**Sus scrofa CTRL – Chymotrypsin like [I3LCF8]**

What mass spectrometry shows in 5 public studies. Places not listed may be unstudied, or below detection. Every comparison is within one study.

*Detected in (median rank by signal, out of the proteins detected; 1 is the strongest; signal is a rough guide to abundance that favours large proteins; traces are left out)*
  ileal contents	no. 39 of 270 (1 study)
  pancreas	no. 200 of 6500 (2 studies, 19 to 390)
  feces (microbial community with Sus scrofa domesticus)	no. 50 of 160 (1 study)
  proximal colon	no. 570 of 3500 (1 study)
  cecum	no. 700 of 3500 (1 study)
  ileum	no. 1100 of 3300 (1 study)
  distal colon	no. 1600 of 3200 (1 study)